## ZMO0973, Hopanoid biosynthesis associated radical SAM protein HpnJ in Zymomonas mobilis

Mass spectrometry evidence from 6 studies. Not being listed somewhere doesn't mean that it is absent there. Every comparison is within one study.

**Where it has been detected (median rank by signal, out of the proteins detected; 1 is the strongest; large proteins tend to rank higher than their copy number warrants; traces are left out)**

cultured cells	rank 92 of 1500 (6 studies, 70 to 160)

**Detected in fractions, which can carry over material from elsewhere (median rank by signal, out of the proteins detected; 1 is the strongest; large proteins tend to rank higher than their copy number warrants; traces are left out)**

cultured cells, culture medium	rank 300 of 1200 (1 study)

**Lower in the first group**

cellobiose-adapted growth vs glucose growth — cell pellets of Zymomonas mobilis ZM4 expressing Caulobacter crescentus glycosyl hydrolase GH3 — 2.1x (n=3)